## RIF1 Telomere length regulator protein RIF1, Saccharomyces cerevisiae [P29539]

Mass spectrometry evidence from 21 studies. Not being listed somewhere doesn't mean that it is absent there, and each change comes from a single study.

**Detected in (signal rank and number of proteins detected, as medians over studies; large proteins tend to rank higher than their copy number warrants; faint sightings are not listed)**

- cultured cells [rank 2100 of 3800 (14 studies, middle half 1700 to 2300)]

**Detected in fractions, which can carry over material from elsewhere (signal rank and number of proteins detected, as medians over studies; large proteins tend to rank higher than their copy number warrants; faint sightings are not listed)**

- cultured cells, chromatin [rank 210 of 4600 (1 study)]
- cultured cells, 24,000 g pellet [rank 460 of 3400 (1 study)]
- cultured cells, carbonate-washed membranes [rank 470 of 2900 (1 study)]
- cultured cells, 12,000 g pellet [rank 530 of 3600 (1 study)]
- cultured cells, 78,000 g pellet [rank 490 of 2800 (1 study)]
- cultured cells, 6,000 g pellet [rank 640 of 4000 (1 study)]
- cultured cells, crude membranes [rank 830 of 3500 (1 study)]
- cultured cells, 1,000 g pellet [rank 890 of 3900 (1 study)]
- cultured cells, 3,000 g pellet [rank 970 of 3900 (1 study)]

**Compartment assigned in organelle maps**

- nucleus [yeast cells]

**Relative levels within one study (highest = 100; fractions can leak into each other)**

- fractions of cultured cells: carbonate-washed membranes 100, crude membranes 57, ER membranes, Rtn1 immunoisolation 45, whole 35
- fractions of cultured cells: 6,000 g pellet 100, 24,000 g pellet 99, 12,000 g pellet 92, 78,000 g pellet 81, down to cytosol 50

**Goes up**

- nitrogen limitation (C/N 30) vs carbon limitation [Saccharomyces cerevisiae chemostat cultures at dilution rate 0.2 per hour]: 1.4× (n=2)
- nitrogen limitation (C/N 50) vs carbon limitation [Saccharomyces cerevisiae chemostat cultures at dilution rate 0.2 per hour]: 1.5× (n=2)
- 2 h recovery vs YPE growth, wild type [Saccharomyces cerevisiae cells]: 1.7× (n=3)

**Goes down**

- Zeocin vs untreated, in wild-type cells [chromatin fraction of alpha-factor G1-arrested Saccharomyces cerevisiae cells]: 1.3× (n=3)
- desiccated and rehydrated soluble fraction vs total lysate [clarified lysate of Saccharomyces cerevisiae BY4742 cells from log-phase culture]: 2.4× (n=3)
- 2 ug/ml tunicamycin (3 h) vs untreated [whole-cell homogenate of Saccharomyces cerevisiae (strain SSY122) cells grown in SCD medium]: quantified only in untreated (n=3)

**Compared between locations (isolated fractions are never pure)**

- Elo3-isolated ER membranes vs whole cell lysate [Saccharomyces cerevisiae cells expressing Elo3 bait grown in SCD complete medium]: 2.7× higher (n=3)
- Rtn1-isolated ER membranes vs whole cell lysate [Saccharomyces cerevisiae cells expressing Rtn1 bait grown in SCD complete medium]: 2.4× higher (n=3)

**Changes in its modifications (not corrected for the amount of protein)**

- S119 phosphorylation (P29539): nitrogen starvation vs exponential growth, wild type [Saccharomyces cerevisiae wild-type cells grown in synthetic dextrose complete medium]: 1.7× lower (n=6)
- S1341 phosphorylation (P29539): nitrogen starvation vs exponential growth, wild type [Saccharomyces cerevisiae wild-type cells grown in synthetic dextrose complete medium]: 1.5× lower (n=6)
- S1351 phosphorylation (P29539): nitrogen starvation vs exponential growth, wild type [Saccharomyces cerevisiae wild-type cells grown in synthetic dextrose complete medium]: 1.7× lower (n=6)
- S1396 phosphorylation (P29539): nitrogen starvation vs exponential growth, wild type [Saccharomyces cerevisiae wild-type cells grown in synthetic dextrose complete medium]: 2× lower (n=6)
- S1509 phosphorylation (P29539): nitrogen starvation vs exponential growth, wild type [Saccharomyces cerevisiae wild-type cells grown in synthetic dextrose complete medium]: 1.8× lower (n=6)
- S1567 phosphorylation (P29539): rapamycin for 1 h vs untreated, in npr1 deletion cells [Saccharomyces cerevisiae cells grown in synthetic dextrose complete medium]: 1.5× lower (n=3)
- S1567 phosphorylation (P29539): nitrogen starvation vs exponential growth, wild type [Saccharomyces cerevisiae wild-type cells grown in synthetic dextrose complete medium]: 1.9× lower (n=6)
- S159 phosphorylation (P29539): nitrogen starvation vs exponential growth, wild type [Saccharomyces cerevisiae wild-type cells grown in synthetic dextrose complete medium]: 2.6× lower (n=6)
- S162 phosphorylation (P29539): rapamycin for 1 h vs untreated, in npr1 deletion cells [Saccharomyces cerevisiae cells grown in synthetic dextrose complete medium]: 1.7× lower (n=3)
- S162 phosphorylation (P29539): nitrogen starvation vs exponential growth, wild type [Saccharomyces cerevisiae wild-type cells grown in synthetic dextrose complete medium]: 2× lower (n=6)
- S1637 phosphorylation (P29539): starvation vs exponential growth [Saccharomyces cerevisiae BY4741 cells]: 7.1× lower (n=2)
- S1667 phosphorylation (P29539): nitrogen starvation vs exponential growth, wild type [Saccharomyces cerevisiae wild-type cells grown in synthetic dextrose complete medium]: 1.6× lower (n=6)
- S1734 phosphorylation (P29539): nitrogen starvation vs exponential growth, wild type [Saccharomyces cerevisiae wild-type cells grown in synthetic dextrose complete medium]: 1.5× lower (n=6)
- S1795 phosphorylation (P29539): starvation vs exponential growth [Saccharomyces cerevisiae BY4741 cells]: 7.7× lower (n=2)
- S67 phosphorylation (P29539): nitrogen starvation vs exponential growth, wild type [Saccharomyces cerevisiae wild-type cells grown in synthetic dextrose complete medium]: 1.9× lower (n=6)
- S69 phosphorylation (P29539): nitrogen starvation vs exponential growth, wild type [Saccharomyces cerevisiae wild-type cells grown in synthetic dextrose complete medium]: 1.8× lower (n=6)
- S79 phosphorylation (P29539): nitrogen starvation vs exponential growth, wild type [Saccharomyces cerevisiae wild-type cells grown in synthetic dextrose complete medium]: 2× lower (n=6)
- S92 phosphorylation (P29539): nitrogen starvation vs exponential growth, wild type [Saccharomyces cerevisiae wild-type cells grown in synthetic dextrose complete medium]: 1.9× lower (n=6)
- T180 phosphorylation (P29539): nitrogen starvation vs exponential growth, wild type [Saccharomyces cerevisiae wild-type cells grown in synthetic dextrose complete medium]: 1.9× lower (n=6)
- T90 phosphorylation (P29539): nitrogen starvation vs exponential growth, wild type [Saccharomyces cerevisiae wild-type cells grown in synthetic dextrose complete medium]: 1.8× lower (n=6)